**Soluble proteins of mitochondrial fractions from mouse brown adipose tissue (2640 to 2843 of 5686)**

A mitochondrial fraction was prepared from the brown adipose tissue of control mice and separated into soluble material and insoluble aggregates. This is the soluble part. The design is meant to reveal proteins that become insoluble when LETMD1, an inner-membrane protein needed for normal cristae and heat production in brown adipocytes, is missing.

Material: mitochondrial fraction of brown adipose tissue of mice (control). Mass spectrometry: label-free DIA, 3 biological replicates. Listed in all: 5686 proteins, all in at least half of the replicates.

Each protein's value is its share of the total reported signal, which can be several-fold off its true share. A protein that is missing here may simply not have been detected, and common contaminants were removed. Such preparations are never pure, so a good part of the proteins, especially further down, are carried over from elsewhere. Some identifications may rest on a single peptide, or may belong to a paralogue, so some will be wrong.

| gene name | protein id | protein name | amount (ppm) | found in |
| --- | --- | --- | --- | --- |
| Atp2c1 | Q80XR2 | Calcium-transporting ATPase type 2C member 1 | 21 | 3/3 |
| Ngp | O08692 | Neutrophilic granule protein | 21 | 3/3 |
| Rps6ka3 | P18654 | Ribosomal protein S6 kinase alpha-3 | 21 | 3/3 |
| Mtfmt | Q9D799 | Methionyl-tRNA formyltransferase, mitochondrial | 21 | 3/3 |
| Dnajb12 | Q9QYI4 | DnaJ homolog subfamily B member 12 | 21 | 3/3 |
| Fdps | Q920E5 | Farnesyl pyrophosphate synthase | 21 | 3/3 |
| Slc25a26 | Q5U680 | Mitochondrial S-adenosylmethionine carrier protein | 21 | 3/3 |
| Ggcx | Q9QYC7 | Vitamin K-dependent gamma-carboxylase | 21 | 3/3 |
| Sugt1 | Q9CX34 | Protein SGT1 homolog | 21 | 3/3 |
| Fkbp9 | Q9Z247 | Peptidyl-prolyl cis-trans isomerase FKBP9 | 21 | 3/3 |
| Myadm | O35682 | Myeloid-associated differentiation marker | 21 | 3/3 |
| Col6a3 | E9PWQ3 | Collagen, type VI, alpha 3 | 21 | 3/3 |
| Fbn1 | Q61554 | Fibrillin-1 | 21 | 3/3 |
| Ppfibp1 | Q8C8U0 | Liprin-beta-1 | 21 | 3/3 |
| Epx | P49290 | Eosinophil peroxidase | 21 | 3/3 |
| Palm | Q9Z0P4 | Paralemmin-1 | 21 | 3/3 |
| Lrrc47 | Q505F5 | Leucine-rich repeat-containing protein 47 | 21 | 3/3 |
| Entpd1 | P55772 | Ectonucleoside triphosphate diphosphohydrolase 1 | 21 | 3/3 |
| Tmem59 | Q9QY73 | Transmembrane protein 59 | 21 | 3/3 |
| Pex1 | Q5BL07 | Peroxisomal ATPase PEX1 | 21 | 3/3 |
| Dnajb6 | O54946 | DnaJ homolog subfamily B member 6 | 21 | 3/3 |
| Prps1 | Q9D7G0 | Ribose-phosphate pyrophosphokinase 1 | 21 | 3/3 |
| Lmf2 | Q8C3X8 | Lipase maturation factor 2 | 21 | 3/3 |
| Cpn2 | Q9DBB9 | Carboxypeptidase N subunit 2 | 21 | 3/3 |
| Prkag1 | O54950 | 5'-AMP-activated protein kinase subunit gamma-1 | 21 | 3/3 |
| Vps35l | Q8BWQ6 | VPS35 endosomal protein-sorting factor-like | 21 | 3/3 |
| Rpl29 | P47915 | Large ribosomal subunit protein eL29 | 20 | 3/3 |
| P01644 | P01644 | Ig kappa chain V-V region HP R16.7 | 20 | 3/3 |
| Actr10 | Q9QZB7 | Actin-related protein 10 | 20 | 3/3 |
| Rad23a | P54726 | UV excision repair protein RAD23 homolog A | 20 | 3/3 |
| Mttp | O08601 | Microsomal triglyceride transfer protein large subunit | 20 | 3/3 |
| Snx27 | Q3UHD6 | Sorting nexin-27 | 20 | 3/3 |
| Rab23 | Q9D4I9 | Ras-related protein Rab-23 | 20 | 3/3 |
| Dnajc7 | Q9QYI3 | DnaJ homolog subfamily C member 7 | 20 | 3/3 |
| Ipo5 | Q8BKC5 | Importin-5 | 20 | 3/3 |
| Rnf213 | E9Q555 | E3 ubiquitin-protein ligase RNF213 | 20 | 3/3 |
| Edc4 | A0A0R4J1Q0 | Enhancer of mRNA-decapping protein 4 | 20 | 3/3 |
| Use1 | Q9CQ56 | Vesicle transport protein USE1 | 20 | 3/3 |
| Sppl2a | Q9JJF9 | Signal peptide peptidase-like 2A | 20 | 3/3 |
| Cox15 | Q8BJ03 | Heme A synthase COX15 | 20 | 3/3 |
| Fbxo6 | Q9QZN4 | F-box only protein 6 | 20 | 3/3 |
| Chmp4b | Q9D8B3 | Charged multivesicular body protein 4b | 20 | 3/3 |
| Arfgap1 | Q9EPJ9 | ADP-ribosylation factor GTPase-activating protein 1 | 20 | 3/3 |
| Itih5 | Q8BJD1 | Inter-alpha-trypsin inhibitor heavy chain H5 | 20 | 3/3 |
| Pip5k1c | O70161 | Phosphatidylinositol 4-phosphate 5-kinase type-1 gamma | 20 | 3/3 |
| Tmem87a | Q8BXN9 | Transmembrane protein 87A | 20 | 3/3 |
| Rcc2 | Q8BK67 | Protein RCC2 | 20 | 3/3 |
| Rpl35a | O55142 | Large ribosomal subunit protein eL33 | 20 | 3/3 |
| Cyp2j6 | O54750 | Cytochrome P450 2J6 | 20 | 3/3 |
| Scrib | Q80U72 | Protein scribble homolog | 20 | 3/3 |
| Adcy6 | Q01341 | Adenylate cyclase type 6 | 20 | 3/3 |
| Yipf3 | Q3UDR8 | Protein YIPF3 | 20 | 3/3 |
| Aimp1 | P31230 | Aminoacyl tRNA synthase complex-interacting multifunctional protein 1 | 20 | 3/3 |
| Trabd | Q99JY4 | TraB domain-containing protein | 20 | 3/3 |
| Rhob | P62746 | Rho-related GTP-binding protein RhoB | 20 | 3/3 |
| Ncald | Q91X97 | Neurocalcin-delta | 20 | 3/3 |
| Ralgapb | A2ACC6 | Ral GTPase-activating protein subunit beta | 20 | 3/3 |
| Creg1 | O88668 | Protein CREG1 | 20 | 3/3 |
| Txndc15 | Q6P6J9 | Thioredoxin domain-containing protein 15 | 20 | 3/3 |
| Arpc2 | Q9CVB6 | Actin-related protein 2/3 complex subunit 2 | 20 | 3/3 |
| Itm2c | Q91VK4 | Integral membrane protein 2C | 20 | 3/3 |
| Cryab | P23927 | Alpha-crystallin B chain | 20 | 3/3 |
| Vipas39 | Q8BGQ1 | Spermatogenesis-defective protein 39 homolog | 20 | 3/3 |
| Cdkal1 | Q91WE6 | Threonylcarbamoyladenosine tRNA methylthiotransferase | 20 | 3/3 |
| Clasp1 | Q80TV8 | CLIP-associating protein 1 | 20 | 3/3 |
| Hgs | Q99LI8 | Hepatocyte growth factor-regulated tyrosine kinase substrate | 20 | 3/3 |
| Ranbp1 | P34022 | Ran-specific GTPase-activating protein | 20 | 3/3 |
| Ubap2 | Q91VX2 | Ubiquitin-associated protein 2 | 20 | 3/3 |
| Zfyve26 | Q5DU37 | Zinc finger FYVE domain-containing protein 26 | 20 | 3/3 |
| Nudt16 | Q6P3D0 | U8 snoRNA-decapping enzyme | 20 | 3/3 |
| Mvb12a | Q78HU3 | Multivesicular body subunit 12A | 20 | 3/3 |
| Sec62 | Q8BU14 | Translocation protein SEC62 | 20 | 3/3 |
| Man2b2 | O54782 | Epididymis-specific alpha-mannosidase | 20 | 3/3 |
| Mfsd8 | Q8BH31 | Major facilitator superfamily domain-containing protein 8 | 20 | 3/3 |
| Wdr48 | Q8BH57 | WD repeat-containing protein 48 | 20 | 3/3 |
| Degs1 | O09005 | Sphingolipid delta(4)-desaturase DES1 | 20 | 3/3 |
| Grk2 | Q99MK8 | Beta-adrenergic receptor kinase 1 | 20 | 3/3 |
| Ddx17 | Q501J6 | Probable ATP-dependent RNA helicase DDX17 | 20 | 3/3 |
| Ca14 | Q9WVT6 | Carbonic anhydrase 14 | 20 | 3/3 |
| Cc2d1b | Q8BRN9 | Coiled-coil and C2 domain-containing protein 1B | 20 | 3/3 |
| Fmnl1 | Q9JL26 | Formin-like protein 1 | 20 | 3/3 |
| Arxes1/Arxes2 | C0HK79 | Adipocyte-related X-chromosome expressed sequence 1 | 20 | 3/3 |
| Trmt112 | Q9DCG9 | Multifunctional methyltransferase subunit TRM112-like protein | 20 | 3/3 |
| Ctdsp1 | P58466 | Carboxy-terminal domain RNA polymerase II polypeptide A small phosphatase 1 | 20 | 3/3 |
| Eif4e3 | Q9DBB5 | Eukaryotic translation initiation factor 4E type 3 | 20 | 3/3 |
| Dpm3 | Q9D1Q4 | Dolichol-phosphate mannosyltransferase subunit 3 | 20 | 3/3 |
| Tmem38b | Q9DAV9 | Trimeric intracellular cation channel type B | 20 | 3/3 |
| Uchl3 | Q9JKB1 | Ubiquitin carboxyl-terminal hydrolase isozyme L3 | 20 | 3/3 |
| Cnpy4 | Q8BQ47 | Protein canopy homolog 4 | 20 | 3/3 |
| Ighg1 | A0A075B5P4 | Ig gamma-1 chain C region secreted form | 20 | 3/3 |
| Serpinb6 | Q60854 | Serpin B6 | 20 | 3/3 |
| Fads3 | Q9JJE7 | Fatty acid desaturase 3 | 20 | 3/3 |
| Gmfb | Q9CQI3 | Glia maturation factor beta | 20 | 3/3 |
| Hip1r | Q9JKY5 | Huntingtin-interacting protein 1-related protein | 20 | 3/3 |
| Reep6 | Q9JM62 | Receptor expression-enhancing protein 6 | 20 | 3/3 |
| Hp1bp3 | Q3TEA8 | Heterochromatin protein 1-binding protein 3 | 20 | 3/3 |
| Paox | Q8C0L6 | Peroxisomal N(1)-acetyl-spermine/spermidine oxidase | 20 | 3/3 |
| Cox6a2 | P43023 | Cytochrome c oxidase subunit 6A2, mitochondrial | 20 | 3/3 |
| Mettl16 | Q9CQG2 | RNA N(6)-adenosine-methyltransferase METTL16 | 20 | 3/3 |
| Cyp2u1 | Q9CX98 | Cytochrome P450 2U1 | 20 | 3/3 |
| Arl6 | O88848 | ADP-ribosylation factor-like protein 6 | 20 | 3/3 |
| Kiaa0319l | Q8K135 | Dyslexia-associated protein KIAA0319-like protein | 20 | 3/3 |
| Ktn1 | F8VQC7 | Kinectin | 20 | 3/3 |
| Dnajb1 | Q9QYJ3 | DnaJ homolog subfamily B member 1 | 19 | 3/3 |
| Fam91a1 | Q3UVG3 | Protein FAM91A1 | 19 | 3/3 |
| Rab34 | Q64008 | Ras-related protein Rab-34 | 19 | 3/3 |
| Tmem214 | Q8BM55 | Transmembrane protein 214 | 19 | 3/3 |
| Serpinf2 | Q61247 | Alpha-2-antiplasmin | 19 | 3/3 |
| Cox10 | Q8CFY5 | Protoheme IX farnesyltransferase, mitochondrial | 19 | 3/3 |
| Plch1 | Q4KWH5 | 1-phosphatidylinositol 4,5-bisphosphate phosphodiesterase eta-1 | 19 | 3/3 |
| Psmc4 | P54775 | 26S proteasome regulatory subunit 6B | 19 | 3/3 |
| Bcas3 | Q8CCN5 | BCAS3 microtubule associated cell migration factor | 19 | 3/3 |
| Vps11 | Q91W86 | Vacuolar protein sorting-associated protein 11 homolog | 19 | 3/3 |
| Cdk5 | P49615 | Cyclin-dependent kinase 5 | 19 | 3/3 |
| Col4a2 | P08122 | Collagen alpha-2(IV) chain | 19 | 3/3 |
| Nudt21 | Q9CQF3 | Cleavage and polyadenylation specificity factor subunit 5 | 19 | 3/3 |
| Gga3 | Q8BMI3 | ADP-ribosylation factor-binding protein GGA3 | 19 | 3/3 |
| Larp1 | Q6ZQ58 | La-related protein 1 | 19 | 3/3 |
| Cd2ap | Q9JLQ0 | CD2-associated protein | 19 | 3/3 |
| Pde12 | Q3TIU4 | 2',5'-phosphodiesterase 12 | 19 | 3/3 |
| Rhbdd1 | Q8BHC7 | Rhomboid-related protein 4 | 19 | 3/3 |
| Rufy1 | Q8BIJ7 | RUN and FYVE domain-containing protein 1 | 19 | 3/3 |
| Lzic | Q8K3C3 | Protein LZIC | 19 | 3/3 |
| Ube3a | O08759 | Ubiquitin-protein ligase E3A | 19 | 3/3 |
| Dhrs13 | Q5SS80 | Dehydrogenase/reductase SDR family member 13 | 19 | 3/3 |
| Rad23b | P54728 | UV excision repair protein RAD23 homolog B | 19 | 3/3 |
| Pgp | Q8CHP8 | Glycerol-3-phosphate phosphatase | 19 | 3/3 |
| Dnaja2 | Q9QYJ0 | DnaJ homolog subfamily A member 2 | 19 | 3/3 |
| Stk11 | Q9WTK7 | Serine/threonine-protein kinase STK11 | 19 | 3/3 |
| Kif1c | O35071 | Kinesin-like protein KIF1C | 19 | 3/3 |
| Exoc4 | O35382 | Exocyst complex component 4 | 19 | 3/3 |
| Evi5 | P97366 | Ecotropic viral integration site 5 protein | 19 | 2/3 |
| Gripap1 | Q8VD04 | GRIP1-associated protein 1 | 19 | 3/3 |
| Hmox1 | P14901 | Heme oxygenase 1 | 19 | 3/3 |
| Nudt19 | P11930 | Acyl-coenzyme A diphosphatase NUDT19 | 19 | 3/3 |
| Myl12b | Q3THE2 | Myosin regulatory light chain 12B | 19 | 3/3 |
| Atp6v1c1 | Q9Z1G3 | V-type proton ATPase subunit C 1 | 19 | 3/3 |
| Agfg1 | Q8K2K6 | Arf-GAP domain and FG repeat-containing protein 1 | 19 | 3/3 |
| Slc25a34 | A2ADF7 | Solute carrier family 25 member 34 | 19 | 3/3 |
| Hbb-bh0/Hbb-bh1 | P04443 | Hemoglobin subunit beta-H0 | 19 | 3/3 |
| Znrf2 | Q71FD5 | E3 ubiquitin-protein ligase ZNRF2 | 19 | 3/3 |
| Zc3hav1 | D3Z5I1 | Zinc finger CCCH-type antiviral protein 1 | 19 | 3/3 |
| Hycc2 | Q8C729 | Hyccin 2 | 19 | 3/3 |
| Nt5c | Q9JM14 | 5'(3')-deoxyribonucleotidase, cytosolic type | 19 | 3/3 |
| Rmc1 | Q8VC42 | Regulator of MON1-CCZ1 complex | 19 | 3/3 |
| Fgd5 | Q80UZ0 | FYVE, RhoGEF and PH domain-containing protein 5 | 19 | 3/3 |
| Ubp1 | Q811S7 | Upstream-binding protein 1 | 19 | 3/3 |
| Psmd5 | Q8BJY1 | 26S proteasome non-ATPase regulatory subunit 5 | 19 | 3/3 |
| Ubl3 | Q9Z2M6 | Ubiquitin-like protein 3 | 19 | 3/3 |
| Tmtc3 | Q8BRH0 | Protein O-mannosyl-transferase TMTC3 | 19 | 3/3 |
| Psmc5 | P62196 | 26S proteasome regulatory subunit 8 | 19 | 3/3 |
| Pacs1 | Q8K212 | Phosphofurin acidic cluster sorting protein 1 | 19 | 3/3 |
| Gimap4 | Q99JY3 | GTPase IMAP family member 4 | 19 | 3/3 |
| Crip2 | Q9DCT8 | Cysteine-rich protein 2 | 19 | 3/3 |
| Cnrip1 | Q5M8N0 | CB1 cannabinoid receptor-interacting protein 1 | 19 | 3/3 |
| Ca2 | P00920 | Carbonic anhydrase 2 | 19 | 3/3 |
| Arfgap2 | Q99K28 | ADP-ribosylation factor GTPase-activating protein 2 | 19 | 3/3 |
| Rhbdd2 | Q8VEK2 | Rhomboid domain-containing protein 2 | 19 | 3/3 |
| F10 | O88947 | Coagulation factor X | 19 | 3/3 |
| Ccz1 | Q8C1Y8 | Vacuolar fusion protein CCZ1 homolog | 19 | 3/3 |
| Rbpms | Q9WVB0 | RNA-binding protein with multiple splicing | 19 | 3/3 |
| Cdh2 | P15116 | Cadherin-2 | 19 | 3/3 |
| Tardbp | Q921F2 | TAR DNA-binding protein 43 | 19 | 3/3 |
| Zc3h7b | F8VPP8 | Zinc finger CCCH type-containing 7B | 19 | 3/3 |
| Fam136a | Q9CR98 | Protein FAM136A | 19 | 3/3 |
| Clec2d | Q91V08 | C-type lectin domain family 2 member D | 19 | 3/3 |
| Lpgat1 | E9QL80 | Acyl-CoA:lysophosphatidylglycerol acyltransferase 1 | 19 | 3/3 |
| Glmp | Q9JHJ3 | Glycosylated lysosomal membrane protein | 19 | 3/3 |
| Lztfl1 | Q9JHQ5 | Leucine zipper transcription factor-like protein 1 | 19 | 3/3 |
| Mapt | P10637 | Microtubule-associated protein tau | 19 | 3/3 |
| Vamp5 | Q9Z2P8 | Vesicle-associated membrane protein 5 | 19 | 3/3 |
| Itih4 | A6X935 | Inter alpha-trypsin inhibitor, heavy chain 4 | 19 | 3/3 |
| Dsp | E9Q557 | Desmoplakin | 19 | 3/3 |
| C9 | P06683 | Complement component C9 | 19 | 3/3 |
| Ndrg1 | Q62433 | Protein NDRG1 | 19 | 3/3 |
| Mcfd2 | Q8K5B2 | Multiple coagulation factor deficiency protein 2 homolog | 19 | 3/3 |
| Drg2 | Q9QXB9 | Developmentally-regulated GTP-binding protein 2 | 19 | 3/3 |
| Tns1 | A0A087WQS0 | Tensin 1 | 19 | 3/3 |
| Hnrnph1 | O35737 | Heterogeneous nuclear ribonucleoprotein H | 19 | 3/3 |
| Aspscr1 | Q8VBT9 | Tether containing UBX domain for GLUT4 | 18 | 3/3 |
| Stk10 | O55098 | Serine/threonine-protein kinase 10 | 18 | 3/3 |
| Aup1 | P70295 | Lipid droplet-regulating VLDL assembly factor AUP1 | 18 | 3/3 |
| P01657 | P01657 | Ig kappa chain V-III region PC 2413 | 18 | 3/3 |
| Parp4 | E9PYK3 | Protein mono-ADP-ribosyltransferase PARP4 | 18 | 3/3 |
| Folr2 | Q05685 | Folate receptor beta | 18 | 3/3 |
| Rbmxl1 | Q91VM5 | RNA binding motif protein, X-linked-like-1 | 18 | 3/3 |
| Slc16a10 | Q3U9N9 | Monocarboxylate transporter 10 | 18 | 3/3 |
| C1s1 | Q8CG14 | Complement C1s-1 subcomponent | 18 | 3/3 |
| Cfhr4 | E9Q8B5 | Complement factor H-related 4 | 18 | 3/3 |
| Ptdss2 | Q9Z1X2 | Phosphatidylserine synthase 2 | 18 | 3/3 |
| Rragc | Q99K70 | Ras-related GTP-binding protein C | 18 | 3/3 |
| Ccdc22 | Q9JIG7 | Coiled-coil domain-containing protein 22 | 18 | 3/3 |
| Camk2d | Q6PHZ2 | Calcium/calmodulin-dependent protein kinase type II subunit delta | 18 | 3/3 |
| Tbc1d9b | Q5SVR0 | TBC1 domain family member 9B | 18 | 3/3 |
| Cog3 | E9QL65 | Component of oligomeric Golgi complex 3 | 18 | 3/3 |
| Kdsr | Q6GV12 | 3-ketodihydrosphingosine reductase | 18 | 3/3 |
| Slc7a6 | Q8BGK6 | Y+L amino acid transporter 2 | 18 | 3/3 |
| Ssrp1 | Q08943 | FACT complex subunit SSRP1 | 18 | 3/3 |
| Slc35f6 | Q8VE96 | Solute carrier family 35 member F6 | 18 | 3/3 |
| Abcc1 | O35379 | Multidrug resistance-associated protein 1 | 18 | 3/3 |
| Odr4 | Q4PJX1 | Protein odr-4 homolog | 18 | 3/3 |
| Rap2b | P61226 | Ras-related protein Rap-2b | 18 | 3/3 |
| Fundc1 | Q9DB70 | FUN14 domain-containing protein 1 | 18 | 3/3 |
| Mtus1 | Q5HZI1 | Microtubule-associated tumor suppressor 1 homolog | 18 | 3/3 |